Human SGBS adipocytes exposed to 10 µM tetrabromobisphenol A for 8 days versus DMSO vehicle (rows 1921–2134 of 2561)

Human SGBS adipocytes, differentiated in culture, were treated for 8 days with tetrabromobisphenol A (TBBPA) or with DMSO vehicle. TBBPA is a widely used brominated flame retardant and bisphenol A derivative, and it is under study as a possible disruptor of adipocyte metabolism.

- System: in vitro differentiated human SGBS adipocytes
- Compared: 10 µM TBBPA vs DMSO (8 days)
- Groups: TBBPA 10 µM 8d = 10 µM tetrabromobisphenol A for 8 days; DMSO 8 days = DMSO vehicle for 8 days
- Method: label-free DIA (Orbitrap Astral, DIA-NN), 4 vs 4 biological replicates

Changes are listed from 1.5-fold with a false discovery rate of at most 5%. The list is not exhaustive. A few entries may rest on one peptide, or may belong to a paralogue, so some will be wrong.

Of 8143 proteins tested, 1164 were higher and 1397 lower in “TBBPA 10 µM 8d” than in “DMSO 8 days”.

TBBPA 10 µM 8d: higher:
symbol	factor	consistent_replicates
TFPI	1.6x	4/4
STX5	1.6x	4/4
COQ9	1.6x	4/4
EMC8	1.6x	4/4
AGPAT1	1.6x	4/4
NOL10	1.6x	4/4
RPN1	1.6x	4/4
DNAJB4	1.6x	4/4
GSDME	1.6x	4/4
SLC25A26	1.6x	4/4
CDO1	1.6x	4/4
RBIS	1.6x	4/4
IGF2BP3	1.6x	4/4
TMEM201	1.6x	4/4
SLC25A11	1.6x	4/4
SSC5D	1.6x	4/4
TCIRG1	1.6x	4/4
TMED2	1.6x	4/4
BCS1L	1.6x	4/4
HPCAL1	1.6x	4/4
OSBPL10	1.6x	4/4
YIPF4	1.6x	4/4
SRP19	1.6x	4/4
PDE1C	1.6x	4/4
LARP1B	1.6x	4/4
SLC25A3	1.6x	4/4
GDI1	1.6x	4/4
GMPPB	1.6x	4/4
GTF2A2	1.6x	4/4
MCU	1.6x	4/4
CLDND1	1.6x	4/4
UTP3	1.6x	4/4
RNH1	1.6x	4/4
PDCD11	1.6x	4/4
COG4	1.6x	4/4
POM121C	1.6x	4/4
ATP6V0A1	1.6x	4/4
CCDC126	1.6x	4/4
DHRSX	1.6x	4/4
GOT2	1.6x	4/4
CAVIN3	1.6x	4/4
ARRDC1	1.6x	4/4
HLA-A	1.6x	4/4
ALPL	1.6x	4/4
PIP4P2	1.6x	4/4
APMAP	1.6x	4/4
MORF4L2	1.6x	4/4
TPP1	1.6x	4/4
RWDD1	1.6x	4/4
RBMS1	1.6x	4/4
EIF1B	1.6x	4/4
NUCB1	1.6x	4/4
SHFL	1.6x	4/4
FABP3	1.6x	4/4
NCDN	1.6x	4/4
TMEM237	1.6x	4/4
RPN2	1.6x	4/4
LZIC	1.6x	4/4
TMEM128	1.6x	4/4
ADSS2	1.6x	4/4
PRKD1	1.6x	4/4
COG7	1.6x	4/4
RAD23B	1.6x	4/4
C19orf12	1.6x	4/4
PAFAH2	1.6x	4/4
RPS19	1.6x	4/4
MFGE8	1.6x	4/4
TP53I11	1.6x	4/4
LMAN2	1.6x	4/4
KRT18	1.6x	4/4
C11orf68	1.6x	4/4
CSRP1	1.6x	4/4
TRAF3IP1	1.6x	4/4
SEC22B	1.6x	4/4
GFPT2	1.6x	4/4
SYPL1	1.6x	4/4
C18orf32	1.6x	4/4
COG5	1.6x	4/4
VKORC1L1	1.6x	4/4
AMACR	1.6x	4/4
CYP4V2	1.6x	4/4
LARP6	1.6x	4/4
GUSB	1.6x	4/4
RGS10	1.6x	4/4
GOLM2	1.6x	4/4
CA13	1.6x	4/4
SDCBP	1.6x	4/4
RAB21	1.6x	4/4
USO1	1.6x	4/4
BET1L	1.6x	4/4
RFFL	1.6x	4/4
RGPD4	1.6x	2/2
ARHGAP24	1.6x	4/4
COG6	1.6x	4/4
ZNF593	1.6x	4/4
SMG1	1.6x	4/4
PAM16	1.6x	4/4
SCARB2	1.6x	4/4
GRPEL1	1.6x	4/4
POLD3	1.6x	4/4
MXRA7	1.6x	4/4
PLSCR4	1.6x	4/4
GNAQ	1.6x	4/4
DLD	1.6x	4/4
TMA7	1.6x	4/4
TFRC	1.6x	4/4
PRDX4	1.6x	4/4

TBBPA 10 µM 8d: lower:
gene	factor	consistent_replicates
AOC2	1.7x	4/4
ADAMTSL4	1.7x	4/4
PPP2R5A	1.7x	4/4
ABHD5	1.7x	4/4
MRPL49	1.7x	4/4
MAVS	1.7x	4/4
SH3BP5	1.7x	2/2
RHBDD3	1.7x	4/4
PMM1	1.7x	4/4
NEO1	1.7x	4/4
NDUFA10	1.7x	4/4
RNF141	1.7x	4/4
NPR2	1.7x	4/4
PRRC2B	1.7x	4/4
CCDC50	1.7x	4/4
UROD	1.7x	4/4
UNG	1.7x	4/4
BRI3BP	1.7x	4/4
EIF4A2	1.7x	4/4
S100A13	1.7x	4/4
DAPK3	1.7x	4/4
CCSER2	1.7x	4/4
AKT2	1.7x	4/4
PCDHGA2	1.7x	4/4
BCKDK	1.7x	4/4
MYH14	1.7x	4/4
SNX17	1.7x	4/4
C2orf76	1.7x	4/4
TBC1D10A	1.7x	4/4
AP5M1	1.7x	4/4
MRPS25	1.7x	4/4
ISCA1	1.7x	4/4
MGMT	1.7x	4/4
PBLD	1.7x	4/4
SMC4	1.7x	3/3
STEAP1	1.7x	4/4
EFEMP2	1.7x	2/2
SORD	1.7x	4/4
ABCA6	1.7x	4/4
ELP1	1.7x	4/4
GHITM	1.7x	4/4
USP12	1.7x	4/4
EIF4G1	1.7x	4/4
CARD6	1.7x	4/4
CHURC1	1.7x	4/4
SRD5A3	1.7x	4/4
FUT8	1.7x	4/4
HTT	1.7x	4/4
CEP170B	1.7x	4/4
SLC35C2	1.7x	4/4
F8A1	1.7x	4/4
AKT1	1.7x	4/4
DEPTOR	1.7x	4/4
KAT8	1.7x	4/4
NDUFA7	1.7x	4/4
POLR2L	1.7x	4/4
SLC25A45	1.7x	4/4
MCAM	1.7x	4/4
SNX33	1.7x	4/4
GUF1	1.7x	4/4
KLHDC2	1.7x	4/4
DCK	1.7x	4/4
DGAT1	1.7x	4/4
TTI1	1.7x	4/4
NCK2	1.7x	4/4
RCOR1	1.7x	4/4
MYMX	1.7x	4/4
DPY19L4	1.7x	4/4
B4GALT7	1.7x	4/4
PCBP1	1.7x	4/4
MRPS9	1.7x	4/4
DMTN	1.7x	4/4
COX11	1.7x	4/4
MRPS33	1.7x	4/4
HDAC10	1.7x	4/4
LAIR1	1.7x	4/4
BHMT2	1.7x	4/4
DGCR8	1.7x	4/4
BOK	1.7x	4/4
ABCC3	1.7x	4/4
RBM4	1.7x	4/4
HMBOX1	1.7x	4/4
LAMB1	1.7x	4/4
DPY19L3	1.7x	4/4
MRPS15	1.7x	4/4
DVL2	1.7x	4/4
PGAM2	1.7x	4/4
ADNP	1.7x	4/4
TRIT1	1.7x	4/4
IFFO1	1.7x	4/4
MRPL1	1.7x	4/4
CSDE1	1.7x	4/4
PALM	1.7x	4/4
USP13	1.7x	4/4
MED13L	1.7x	4/4
JPT2	1.7x	4/4
MED24	1.7x	4/4
SLC25A23	1.7x	4/4
CDK5	1.7x	4/4
DYNLL1	1.7x	4/4
TCEAL4	1.7x	4/4
MFSD6	1.7x	4/4
MRPS5	1.7x	4/4
PHETA1	1.7x	4/4
SUMF1	1.7x	4/4
SSH3	1.7x	4/4
MITF	1.7x	4/4